Legumin-like protein (LOC100283693), Zea mays [B6SLE7]

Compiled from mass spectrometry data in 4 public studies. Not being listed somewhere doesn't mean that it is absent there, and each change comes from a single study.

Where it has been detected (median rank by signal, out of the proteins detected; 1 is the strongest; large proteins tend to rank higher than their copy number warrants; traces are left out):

root  rank 240 of 1600 (2 studies, 200 to 290)
embryo  rank 230 of 1400 (1 study)
leaf  rank 340 of 1600 (2 studies, 300 to 380)

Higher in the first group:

mature embryo vs immature embryo, in mature zygotic embryos of maize Tuxpeño VS-535 vs immature zygotic embryos of maize Tuxpeño VS-535: 18× (n=3)

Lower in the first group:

PEG osmotic stress vs control in tolerant line, in leaves of popcorn maize seedlings of the osmotic-tolerant inbred line 1824-2: 1.6× (n=3)